# Trypanosoma cruzi C4B63_2g569 (BAR domain-containing protein)

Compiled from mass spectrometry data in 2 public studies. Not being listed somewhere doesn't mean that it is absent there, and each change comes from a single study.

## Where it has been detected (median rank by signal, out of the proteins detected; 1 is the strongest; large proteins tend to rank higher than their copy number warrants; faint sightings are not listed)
trypomastigotes  #520 of 2300 (1 study)
cultured cells  #1300 of 3200 (1 study)
cultured cells (Trypanosoma cruzi with Rattus norvegicus)  #1400 of 3100 (1 study)

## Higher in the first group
metacyclic trypomastigotes vs epimastigotes — Trypanosoma cruzi Sylvio X10 metacyclic trypomastigotes purified from culture vs Trypanosoma cruzi Sylvio X10 epimastigotes from axenic culture — 2.5× (n=4)
cell-derived trypomastigotes vs epimastigotes — Trypanosoma cruzi Sylvio X10 cell culture-derived trypomastigotes from infected H9-C2 cardiomyocyte cultures vs Trypanosoma cruzi Sylvio X10 epimastigotes from axenic culture — 2.7× (n=4)